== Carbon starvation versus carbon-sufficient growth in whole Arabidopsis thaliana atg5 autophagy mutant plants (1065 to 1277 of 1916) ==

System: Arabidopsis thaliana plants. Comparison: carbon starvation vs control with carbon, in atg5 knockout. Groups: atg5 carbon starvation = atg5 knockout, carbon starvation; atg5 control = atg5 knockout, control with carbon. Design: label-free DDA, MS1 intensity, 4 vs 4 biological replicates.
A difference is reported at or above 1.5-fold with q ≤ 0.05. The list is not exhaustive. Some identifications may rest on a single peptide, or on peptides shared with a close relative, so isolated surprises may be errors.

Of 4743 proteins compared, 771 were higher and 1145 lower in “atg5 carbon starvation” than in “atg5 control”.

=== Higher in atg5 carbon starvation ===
* SYNC3 (Asparagine--tRNA ligase, cytoplasmic 3); 1.8-fold, 4/4 agree
* UGT76C1 (UDP-glycosyltransferase 76C1); 1.8-fold, 4/4 agree
* MES2 (Methylesterase 2); 1.8-fold, 4/4 agree
* FBA5 (Fructose-bisphosphate aldolase 5, cytosolic); 1.8-fold, 4/4 agree
* ARGAH2 (Arginase 2, chloroplastic/mitochondrial); 1.8-fold, 4/4 agree
* At5g67290 (Uncharacterized protein At5g67290); 1.8-fold, 4/4 agree
* APUM5 (Pumilio homolog 5); 1.8-fold, 4/4 agree
* At3g17770 (At3g17770); 1.8-fold, 4/4 agree
* At4g03470 (Ankyrin repeat family protein); 1.8-fold, 4/4 agree
* SRK2B (Serine/threonine-protein kinase SRK2B); 1.8-fold, 4/4 agree
* At5g14450 (GDSL esterase/lipase At5g14450); 1.8-fold, 4/4 agree
* TTL (Uric acid degradation bifunctional protein TTL); 1.7-fold, 4/4 agree
* PUR7 (Phosphoribosylaminoimidazole-succinocarboxamide synthase, chloroplastic); 1.7-fold, 4/4 agree
* At5g61510 (Probable quinone oxidoreductase); 1.7-fold, 4/4 agree
* At1g23440 ((thale cress) hypothetical protein); 1.7-fold, 4/4 agree
* At2g24580 (Probable sarcosine oxidase); 1.7-fold, 4/4 agree
* ALDH3H1 (Aldehyde dehydrogenase family 3 member H1); 1.7-fold, 4/4 agree
* CuAOgamma1 (Amine oxidase [copper-containing] gamma 1); 1.7-fold, 4/4 agree
* GSTU7 (Glutathione S-transferase U7); 1.7-fold, 4/4 agree
* At4g32960 (BRISC and BRCA1-A complex member 1); 1.7-fold, 4/4 agree
* CAR7 (Protein C2-DOMAIN ABA-RELATED 7); 1.7-fold, 4/4 agree
* CSY3 (Citrate synthase 3, peroxisomal); 1.7-fold, 4/4 agree
* At4g17830 (Acetylornithine deacetylase); 1.7-fold, 4/4 agree
* TRS120 (Trafficking protein particle complex II-specific subunit 120 homolog); 1.7-fold, 4/4 agree
* RTNLB1 (Reticulon-like protein B1); 1.7-fold, 4/4 agree
* NIT1 (Nitrilase 1); 1.7-fold, 4/4 agree
* At3g53180 (nodulin/glutamine synthase-like protein); 1.7-fold, 4/4 agree
* RAF24 (RAF-like serine/threonine-protein kinase 24); 1.7-fold, 4/4 agree
* DDB1B (DNA damage-binding protein 1b); 1.7-fold, 4/4 agree
* PDS5A (Sister chromatid cohesion protein PDS5 homolog A); 1.7-fold, 4/4 agree
* P4H5 (Prolyl 4-hydroxylase 5); 1.7-fold, 4/4 agree
* MORF9 (Multiple organellar RNA editing factor 9, chloroplastic); 1.7-fold, 4/4 agree
* CDKB1-2 (Cyclin-dependent kinase B1-2); 1.7-fold, 4/4 agree
* BFRUCT3 (Acid beta-fructofuranosidase 3, vacuolar); 1.7-fold, 4/4 agree
* ACX1 (Peroxisomal acyl-coenzyme A oxidase 1); 1.7-fold, 4/4 agree
* At4g12790 (GPN-loop GTPase 3); 1.7-fold, 4/4 agree
* FLD (Protein FLOWERING LOCUS D); 1.7-fold, 4/4 agree
* At4g14930 ((thale cress) hypothetical protein); 1.7-fold, 4/4 agree
* GH3.15 (Indole-3-acetic acid-amido synthetase GH3.15); 1.7-fold, 4/4 agree
* FAHD1 (Oxaloacetate tautomerase FAHD1, mitochondrial); 1.7-fold, 4/4 agree
* AT3G07750.1 (ribosomal RNA processing 42); 1.7-fold, 4/4 agree
* At4g26220 (Probable caffeoyl-CoA O-methyltransferase At4g26220); 1.7-fold, 4/4 agree
* ASP3 (Aspartate aminotransferase 3, chloroplastic); 1.7-fold, 4/4 agree
* NUDT19 (Nudix hydrolase 19, chloroplastic); 1.7-fold, 4/4 agree
* UGT71B7 (UDP-glycosyltransferase 71B7); 1.7-fold, 4/4 agree
* At5g67150 (HXXXD-type acyl-transferase family protein); 1.7-fold, 4/4 agree
* FHY (Bifunctional riboflavin kinase/FMN phosphatase); 1.7-fold, 4/4 agree
* FQR1 (NAD(P)H dehydrogenase (quinone) FQR1); 1.7-fold, 4/4 agree
* UPL1 (E3 ubiquitin-protein ligase UPL1); 1.7-fold, 4/4 agree
* RPP2A (Large ribosomal subunit protein P2z); 1.7-fold, 4/4 agree
* FMOGS-OX4 (Flavin-containing monooxygenase FMO GS-OX4); 1.7-fold, 4/4 agree
* INVA (Alkaline/neutral invertase A, mitochondrial); 1.7-fold, 4/4 agree
* CK1 (Probable choline kinase 1); 1.7-fold, 4/4 agree
* TPK1 (Thiamine pyrophosphokinase 1); 1.7-fold, 4/4 agree
* HACL (2-hydroxyacyl-CoA lyase); 1.7-fold, 4/4 agree
* PIP1-5 (Probable aquaporin PIP1-5); 1.7-fold, 4/4 agree
* GLPK (Glycerol kinase); 1.7-fold, 4/4 agree
* ACH2 (Acyl-CoA hydrolase 2); 1.7-fold, 4/4 agree
* At1g66130 (NAD(P)-binding Rossmann-fold superfamily protein); 1.7-fold, 4/4 agree
* XPO1B (Protein EXPORTIN 1B); 1.7-fold, 4/4 agree
* CAT2 (Catalase-2); 1.7-fold, 4/4 agree
* CBR2 (NADH-cytochrome b5 reductase-like protein); 1.7-fold, 4/4 agree
* PFK1 (ATP-dependent 6-phosphofructokinase 1); 1.7-fold, 4/4 agree
* At4g10300 ((S)-ureidoglycine aminohydrolase cupin domain-containing protein); 1.7-fold, 4/4 agree
* At4g21110 (AT4g21110/F7J7_50); 1.7-fold, 4/4 agree
* At4g32930 (Uncharacterized protein); 1.7-fold, 4/4 agree
* SAC6 (Phosphoinositide phosphatase SAC6); 1.7-fold, 4/4 agree
* At4g30310 (FGGY carbohydrate kinase domain-containing protein); 1.7-fold, 4/4 agree
* PGDH3 (D-3-phosphoglycerate dehydrogenase 3, chloroplastic); 1.7-fold, 4/4 agree
* PCMP-H33 (Pentatricopeptide repeat-containing protein At2g29760, chloroplastic); 1.7-fold, 4/4 agree
* JMJ25 (Lysine-specific demethylase JMJ25); 1.7-fold, 4/4 agree
* MIK2 (MDIS1-interacting receptor like kinase 2); 1.7-fold, 4/4 agree
* SCE1 (SUMO-conjugating enzyme SCE1); 1.7-fold, 4/4 agree
* AT5G26260.1; 1.7-fold, 4/4 agree
* At4g21580 (Enoyl reductase (ER) domain-containing protein); 1.7-fold, 4/4 agree
* At1g08110 (Lactoylglutathione lyase); 1.7-fold, 4/4 agree
* MTN2 (5'-methylthioadenosine/S-adenosylhomocysteine nucleosidase); 1.7-fold, 4/4 agree
* GSTU5 (Glutathione S-transferase U5); 1.7-fold, 4/4 agree
* At2g35920 (DExH-box ATP-dependent RNA helicase DExH1); 1.7-fold, 4/4 agree
* PPC3 (Phosphoenolpyruvate carboxylase 3); 1.7-fold, 4/4 agree
* At5g19860 (Uncharacterized protein); 1.7-fold, 4/4 agree
* AT5G60160.1 (M18 aspartyl aminopeptidase2); 1.7-fold, 4/4 agree
* At4g36195 (Prolyl carboxypeptidase like protein); 1.7-fold, 4/4 agree
* At5g01650 (MIF/D-DT-like 2); 1.7-fold, 4/4 agree
* FH (Frataxin, mitochondrial); 1.7-fold, 4/4 agree
* THA2 (Probable low-specificity L-threonine aldolase 2); 1.7-fold, 4/4 agree
* DJ1A (Protein DJ-1 homolog A); 1.7-fold, 4/4 agree
* GRF8 (14-3-3-like protein G-BOX factor 14 kappa); 1.7-fold, 4/4 agree
* PAP12 (Fe(3+)-Zn(2+) purple acid phosphatase 12); 1.7-fold, 4/4 agree
* At4g37340 (cytochrome P450, family 81, subfamily D, polypeptide 3); 1.7-fold, 4/4 agree
* At1g08940 (Phosphoglycerate mutase-like protein AT74H); 1.7-fold, 4/4 agree
* ALEU (Thiol protease aleurain); 1.7-fold, 4/4 agree
* At1g71170 (Probable 3-hydroxyisobutyrate dehydrogenase-like 2, mitochondrial); 1.7-fold, 4/4 agree
* AT3G61990.1 (O-MTase family 3 protein); 1.7-fold, 4/4 agree
* At1g09490 (NAD-dependent epimerase/dehydratase domain-containing protein); 1.7-fold, 4/4 agree
* At1g30910 (MOSC domain-containing protein); 1.7-fold, 4/4 agree
* COAD (Phosphopantetheine adenylyltransferase); 1.7-fold, 4/4 agree
* At3g26720 (Alpha-mannosidase At3g26720); 1.7-fold, 4/4 agree
* CLPX1 (CLP protease regulatory subunit CLPX1, mitochondrial); 1.7-fold, 4/4 agree
* REIL1 (Cytoplasmic 60S subunit biogenesis factor REI1 homolog 1); 1.7-fold, 4/4 agree
* PDK ([Pyruvate dehydrogenase (acetyl-transferring)] kinase, mitochondrial); 1.7-fold, 4/4 agree
* AT5G38530.1 (tryptophan synthase beta type 2); 1.7-fold, 4/4 agree
* MIP2 (MAG2-interacting protein 2); 1.7-fold, 4/4 agree
* ALDH12A1 (Delta-1-pyrroline-5-carboxylate dehydrogenase 12A1, mitochondrial); 1.7-fold, 4/4 agree
* AT4G10030.1 (Alpha/beta hydrolase domain 11); 1.6-fold, 4/4 agree
* MES10 (Methylesterase 10); 1.6-fold, 4/4 agree

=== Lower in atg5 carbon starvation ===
* At1g63610 (unknown protein); 2.7-fold, 4/4 agree
* PDH-E1 BETA (Pyruvate dehydrogenase E1 component subunit beta-2, chloroplastic); 2.7-fold, 4/4 agree
* At2g10940 (At2g10940/F15K19.1); 2.7-fold, 4/4 agree
* At2g03640 (Nuclear transport factor 2 (NTF2) family protein with RNA binding (RRM-RBD-RNP motifs) domain); 2.7-fold, 4/4 agree
* At5g62930 (GDSL esterase/lipase At5g62930); 2.7-fold, 4/4 agree
* FTRA1 (Ferredoxin-thioredoxin reductase subunit A1, chloroplastic); 2.7-fold, 4/4 agree
* CTL1 (Chitinase-like protein 1); 2.7-fold, 4/4 agree
* CGS1 (Cystathionine gamma-synthase 1, chloroplastic); 2.7-fold, 4/4 agree
* At2g17320 (AT2G17320 protein); 2.7-fold, 4/4 agree
* P5CSB (Delta-1-pyrroline-5-carboxylate synthase B); 2.7-fold, 4/4 agree
* At2g44710 (RNA-binding (RRM/RBD/RNP motifs) family protein); 2.7-fold, 2/2 agree
* RPS16-2 (Small ribosomal subunit protein bS16m/bS16c); 2.7-fold, 4/4 agree
* At3g10405 (At3g10405); 2.7-fold, 4/4 agree
* AT1G67630.1 (DNA polymerase alpha 2, EMBRYO DEFECTIVE 2814); 2.7-fold, 3/3 agree
* RIBA2 (Monofunctional riboflavin biosynthesis protein RIBA 2, chloroplastic); 2.7-fold, 4/4 agree
* At1g60000 (AT1G60000 protein); 2.7-fold, 4/4 agree
* PMD2 (Peroxisomal and mitochondrial division factor 2); 2.7-fold, 4/4 agree
* At2g28450 (Zinc finger CCCH domain-containing protein 24); 2.7-fold, 4/4 agree
* PTAC5 (Protein disulfide isomerase pTAC5, chloroplastic); 2.7-fold, 4/4 agree
* FTSZ2-1 (Cell division protein FtsZ homolog 2-1, chloroplastic); 2.6-fold, 4/4 agree
* SPR1 (Protein SPIRAL1); 2.6-fold, 4/4 agree
* UREG (Urease accessory protein G); 2.6-fold, 4/4 agree
* AT2G32180.1 (plastid transcriptionally active 18); 2.6-fold, 4/4 agree
* At5g16590 (Probable inactive receptor kinase At5g16590); 2.6-fold, 4/4 agree
* NRPA2 (DNA-directed RNA polymerase I subunit 2); 2.6-fold, 4/4 agree
* At1g17220 (Translation initiation factor IF-2, chloroplastic); 2.6-fold, 4/4 agree
* At4g34730 (Probable ribosome-binding factor A, chloroplastic); 2.6-fold, 4/4 agree
* At2g20010 (Gls protein (DUF810)); 2.6-fold, 4/4 agree
* SCD2 (Coiled-coil domain-containing protein SCD2); 2.6-fold, 4/4 agree
* At5g35735 (Cytochrome b561 and DOMON domain-containing protein At5g35735); 2.6-fold, 4/4 agree
* psaB (Photosystem I P700 chlorophyll a apoprotein A2); 2.6-fold, 4/4 agree
* CLC2 (Clathrin light chain 2); 2.6-fold, 4/4 agree
* At1g27170 (Disease resistance protein); 2.6-fold, 3/3 agree
* PDH-E1 ALPHA (Pyruvate dehydrogenase E1 component subunit alpha-3, chloroplastic); 2.6-fold, 4/4 agree
* At4g30220 (Probable small nuclear ribonucleoprotein F); 2.6-fold, 4/4 agree
* VHA-G2 (V-type proton ATPase subunit G2); 2.6-fold, 4/4 agree
* LSMT-L ([Fructose-bisphosphate aldolase]-lysine N-methyltransferase, chloroplastic); 2.6-fold, 4/4 agree
* RZ1A (Glycine-rich RNA-binding protein RZ1A); 2.6-fold, 4/4 agree
* NIH (DExH-box ATP-dependent RNA helicase DExH2); 2.6-fold, 2/2 agree
* petD (Cytochrome b6-f complex subunit 4); 2.6-fold, 4/4 agree
* At4g09040 (Uncharacterized protein AT4g09040); 2.6-fold, 4/4 agree
* At5g16120 (Serine aminopeptidase S33 domain-containing protein); 2.6-fold, 4/4 agree
* At5g52010 (C2H2-type domain-containing protein); 2.6-fold, 4/4 agree
* DGR2 (Protein DUF642 L-GALACTONO-1,4-LACTONE-RESPONSIVE GENE 2); 2.6-fold, 4/4 agree
* ABCI6 (ABC transporter I family member 6, chloroplastic); 2.6-fold, 4/4 agree
* LHCB5 (Chlorophyll a-b binding protein CP26, chloroplastic); 2.5-fold, 4/4 agree
* At1g62850 (Class I peptide chain release factor); 2.5-fold, 4/4 agree
* At4g32130 (ER membrane protein complex subunit 7 homolog); 2.5-fold, 4/4 agree
* ELP1 (Elongator complex protein 1); 2.5-fold, 4/4 agree
* rps12-A (Small ribosomal subunit protein uS12cz/uS12cy); 2.5-fold, 4/4 agree
* At3g17500 (Putative F-box protein At3g17500); 2.5-fold, 4/4 agree
* CP33 (RNA-binding protein CP33, chloroplastic); 2.5-fold, 4/4 agree
* At2g46540 (At2g46540/F11C10.23); 2.5-fold, 4/4 agree
* At2g23090 (Uncharacterized protein At2g23090); 2.5-fold, 4/4 agree
* NRP1 (NAP1-related protein 1); 2.5-fold, 4/4 agree
* At5g64130 ((thale cress) hypothetical protein); 2.5-fold, 4/4 agree
* At1g23750 (F5O8.30 protein); 2.5-fold, 4/4 agree
* LTP2 (Non-specific lipid-transfer protein 2); 2.5-fold, 4/4 agree
* PDE338 (Protein PIGMENT DEFECTIVE 338, chloroplastic); 2.5-fold, 4/4 agree
* PHF1 (SEC12-like protein 1); 2.5-fold, 3/3 agree
* GGH1 (Gamma-glutamyl hydrolase 1); 2.5-fold, 4/4 agree
* psaC (Photosystem I iron-sulfur center); 2.5-fold, 4/4 agree
* At3g49725 (GTP-binding protein At3g49725, chloroplastic); 2.5-fold, 4/4 agree
* MTV1 (Protein MODIFIED TRANSPORT TO THE VACUOLE 1); 2.5-fold, 4/4 agree
* IPMS1 (2-isopropylmalate synthase 1, chloroplastic); 2.5-fold, 4/4 agree
* CRR41 (Protein CHLORORESPIRATORY REDUCTION 41, chloroplastic); 2.5-fold, 4/4 agree
* CPP1 (Protein CHAPERONE-LIKE PROTEIN OF POR1, chloroplastic); 2.5-fold, 4/4 agree
* IAN9 (Immune-associated nucleotide-binding protein 9); 2.5-fold, 4/4 agree
* CAO (Signal recognition particle 43 kDa protein, chloroplastic); 2.5-fold, 4/4 agree
* VSR1 (Vacuolar-sorting receptor 1); 2.5-fold, 4/4 agree
* At2g20020 (CRS2-associated factor 1, chloroplastic); 2.5-fold, 4/4 agree
* AL7 (PHD finger protein ALFIN-LIKE 7); 2.4-fold, 4/4 agree
* METK4 (S-adenosylmethionine synthase 4); 2.4-fold, 4/4 agree
* At4g12600 (Ribosomal protein L7Ae/L30e/S12e/Gadd45 family protein); 2.4-fold, 4/4 agree
* OEP64 (Outer envelope protein 64, chloroplastic); 2.4-fold, 4/4 agree
* LRR-RLK (Probable leucine-rich repeat receptor-like serine/threonine-protein kinase At3g14840); 2.4-fold, 4/4 agree
* RGGB (RGG repeats nuclear RNA binding protein B); 2.4-fold, 4/4 agree
* At3g13060 (evolutionarily conserved C-terminal region 5); 2.4-fold, 4/4 agree
* At4g38890 (tRNA-dihydrouridine(47) synthase [NAD(P)(+)]-like); 2.4-fold, 4/4 agree
* NMT1 (Phosphoethanolamine N-methyltransferase 1); 2.4-fold, 4/4 agree
* BKN1 (Inactive serine/threonine-protein kinase BKN1); 2.4-fold, 4/4 agree
* At5g03440 ((thale cress) hypothetical protein); 2.4-fold, 2/2 agree
* MOCS3 (Adenylyltransferase and sulfurtransferase MOCS3); 2.4-fold, 4/4 agree
* LHCB1.3 (Chlorophyll a-b binding protein 1, chloroplastic); 2.4-fold, 4/4 agree
* PPA4 (Soluble inorganic pyrophosphatase 4); 2.4-fold, 4/4 agree
* MSI3 (WD-40 repeat-containing protein MSI3); 2.4-fold, 4/4 agree
* CHI3 (Probable chalcone--flavanone isomerase 3); 2.4-fold, 4/4 agree
* At5g24710 (Transducin/WD40-2 Protien); 2.4-fold, 4/4 agree
* SAM1 (S-adenosylmethionine synthase 1); 2.4-fold, 4/4 agree
* NUDT20 (Nudix hydrolase 20, chloroplastic); 2.4-fold, 4/4 agree
* SQD1 (UDP-sulfoquinovose synthase, chloroplastic); 2.4-fold, 4/4 agree
* AT4G22010.1 (SKU5 similar 4); 2.4-fold, 4/4 agree
* At4g31530 (Relaxation of qH); 2.4-fold, 4/4 agree
* At1g80480 (plastid transcriptionally active 17); 2.4-fold, 4/4 agree
* At5g06830 (CDK5RAP3 protein homolog); 2.4-fold, 4/4 agree
* NEET (CDGSH iron-sulfur domain-containing protein NEET); 2.3-fold, 4/4 agree
* BRN1 (RNA-binding protein BRN1); 2.3-fold, 4/4 agree
* CSP41B (Chloroplast stem-loop binding protein of 41 kDa b, chloroplastic); 2.3-fold, 4/4 agree
* PAPS4 (Nuclear poly(A) polymerase 4); 2.3-fold, 4/4 agree
* At1g33040 (Nascent polypeptide-associated complex subunit alpha-like protein 5); 2.3-fold, 4/4 agree
* E1-BETA-2 (Pyruvate dehydrogenase E1 component subunit beta-3, chloroplastic); 2.3-fold, 4/4 agree
* KIN12C (Kinesin-like protein KIN-12C); 2.3-fold, 4/4 agree
* HEMC (Porphobilinogen deaminase, chloroplastic); 2.3-fold, 4/4 agree
* APG3 (Peptide chain release factor APG3, chloroplastic); 2.3-fold, 4/4 agree
* FLN2 (Fructokinase-like 2, chloroplastic); 2.3-fold, 4/4 agree
* TIG (Trigger factor-like protein TIG, Chloroplastic); 2.3-fold, 4/4 agree
* TIC (Protein TIME FOR COFFEE); 2.3-fold, 4/4 agree